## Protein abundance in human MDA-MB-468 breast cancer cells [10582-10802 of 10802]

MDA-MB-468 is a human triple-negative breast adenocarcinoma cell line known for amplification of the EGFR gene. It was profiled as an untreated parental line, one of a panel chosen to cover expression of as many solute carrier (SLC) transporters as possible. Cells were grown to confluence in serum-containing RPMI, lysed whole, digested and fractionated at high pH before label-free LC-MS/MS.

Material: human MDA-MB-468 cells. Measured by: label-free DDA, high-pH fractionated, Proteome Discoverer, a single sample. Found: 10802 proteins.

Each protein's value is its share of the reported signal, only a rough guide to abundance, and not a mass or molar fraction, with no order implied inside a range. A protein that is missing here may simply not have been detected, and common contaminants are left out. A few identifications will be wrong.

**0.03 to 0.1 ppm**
- ABCA12
- ABCA5
- ANKRD30B
- AOX1
- AVIL
- BEND7
- BNC2
- C11orf96
- C8orf58
- CAMTA2
- CCDC125
- CCDC80
- CDKL5
- CELSR3
- CFI
- CHRNA5
- CLIC5
- CRLF1
- CT55
- CXCL1
- CXCL6
- DAGLA
- DQX1
- DUSP10
- EDIL3
- FGF13
- FIGNL2
- FOXB1
- FRMPD4
- GALNTL6
- GPM6A
- GSTO2
- H2AX
- HILPDA
- HLA-DMA
- HOXA9
- HOXD4
- HPD
- HR
- IL17D
- KCNB2
- KLF12
- KMT5C
- LAMC3
- LSAMP
- MARCHF3
- MEGF10
- MUC17
- MX2
- NAIF1
- NELL2
- NPPB
- NPR3
- NPW
- NXPH4
- OGN
- PAMR1
- PCDH9
- PCDHB13
- PCDHB8
- PGLYRP2
- POLD4
- PPP1R14A
- PPP1R3B
- PTGS2
- PTPN4
- PTPRB
- PXMP4
- RAB39B
- RAPGEF4
- RGL1
- RGPD8
- RGS1
- RHPN1
- RNASE4
- RNF43
- SALL1
- SCML1
- SELENOK
- SIM1
- SLC2A4RG
- SLC39A5
- SLC39A8
- SLC41A2
- SLC6A20
- SMAD7
- SMOC2
- SPHK1
- STARD4
- SYT6
- TBL1Y
- TBX1
- TCIM
- TET1
- THAP10
- UFSP1
- UGT2B17
- ULK2
- WHRN
- WTIP
- XYLT1
- ZFP2
- ZKSCAN3
- ZNF219
- ZNF221
- ZNF224
- ZNF25
- ZNF282
- ZNF286B
- ZNF354C
- ZNF431
- ZNF439
- ZNF449
- ZNF536
- ZNF624
- ZNF708
- ZNF839
- ZNF878
- ZSCAN12
- ZSCAN30
- ZSWIM5
- ZSWIM6

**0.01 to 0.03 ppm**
- ADCK2
- ANKRA2
- AZIN1
- BCAS1
- BMP3
- CASKIN1
- CBX7
- CCDC15
- CCDC190
- CCDC66
- CCNG1
- CCNI
- CEP57L1
- CHAC1
- CHIC1
- CYP2W1
- DDIT3
- DUSP1
- DZIP1L
- ERMAP
- ETFBKMT
- EYA1
- FBXO34
- FXYD6
- GAREM2
- GLB1L
- GPM6B
- GXYLT2
- HAPLN3
- HOXB7
- HOXC4
- KANSL1L
- KCNJ2
- KRBA1
- LANCL3
- LDB3
- LIF
- MATN2
- MIDN
- MKX
- MMP16
- MYBPC3
- MYO7A
- MYPOP
- NDUFC1
- NKD2
- PCNX1
- PCOLCE2
- PDE11A
- PLEKHG6
- PLEKHM3
- POPDC1
- RBPMS2
- RNF157
- SALL4
- SEMA4F
- SIM2
- SLC7A7
- SOCS5
- SOX2
- SP8
- SPEG
- SUSD5
- TBKBP1
- TBX18
- TMEM134
- TMEM184A
- TMEM184B
- TMEM45A
- TMTC1
- TNFRSF19
- TSPAN5
- TTC23
- XIRP1
- ZBED6
- ZNF169
- ZNF34
- ZNF37A
- ZNF417
- ZNF549
- ZNF605
- ZNF716
- ZNF765
- ZSWIM1

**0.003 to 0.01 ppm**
- AATK
- BRME1
- ECEL1
- GRAMD1B
- LRRC46
- MCTP1
- PET117
- TPPP3
- ZKSCAN2
- ZKSCAN5
- ZNF100
- ZNF225
- ZNF554
- ZNF572

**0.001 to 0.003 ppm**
- ZNF81